== PF3D7_1038400 – Gametocyte-specific protein, Plasmodium falciparum [Q8I6U6] ==

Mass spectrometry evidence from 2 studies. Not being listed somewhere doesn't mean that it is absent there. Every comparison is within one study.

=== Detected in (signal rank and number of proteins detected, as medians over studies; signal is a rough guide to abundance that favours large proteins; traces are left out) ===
stage V gametocytes [no. 380 of 2300 (1 study)]
gametocytes [no. 1100 of 4700 (1 study)]
cultured cells [no. 1200 of 4100 (1 study)]

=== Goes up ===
Plasmodium falciparum IGP2 gametocytes in cultured human red blood cells; DPL deletion vs wild type, day 9: 1.6× (n=4)

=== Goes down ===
Plasmodium falciparum gametocytes in cultured human red blood cells; GD1 knockout vs wild type, day 3: 2.4× (n=5)
Plasmodium falciparum gametocytes in cultured human red blood cells; GD1 knockout vs wild type, day 5: 1.8× (n=5)
Plasmodium falciparum IGP2 gametocytes in cultured human red blood cells; DPL deletion vs wild type, day 12: 1.8× (n=4)